Mus musculus Aste1, Single-strand DNA endonuclease ASTE1

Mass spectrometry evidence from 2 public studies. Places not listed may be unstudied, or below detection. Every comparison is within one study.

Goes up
decellularized extracellular matrix of colon from mice; DSS colitis day 80 vs healthy: 2.2-fold (n=5)

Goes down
splenic follicular B cells from mice, sorted and activated in culture with anti-IgM and IL-4 for 24 h; Myc knockout vs control: 3-fold (n=3)
primary B cells from mouse lymph nodes, activated in culture; rapamycin vs no rapamycin, both with anti-IgM + anti-CD40 + IL-4: quantified only in IgM+CD40+IL-4 (n=3)